**Hordeum vulgare A0A287ISC6 (MI domain-containing protein)**

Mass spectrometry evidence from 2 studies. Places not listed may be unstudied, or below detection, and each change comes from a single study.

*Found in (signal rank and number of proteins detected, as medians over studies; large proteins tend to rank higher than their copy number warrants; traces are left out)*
- shoot — #430 of 1800 (1 study)
- root — #480 of 1900 (1 study)
- root tip — #810 of 3900 (1 study)

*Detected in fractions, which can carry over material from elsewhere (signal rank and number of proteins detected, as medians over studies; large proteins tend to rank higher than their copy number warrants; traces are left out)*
- root tip, chromosome-depleted fraction — #260 of 4200 (1 study)
- root tip, chromosomes — #400 of 3400 (1 study)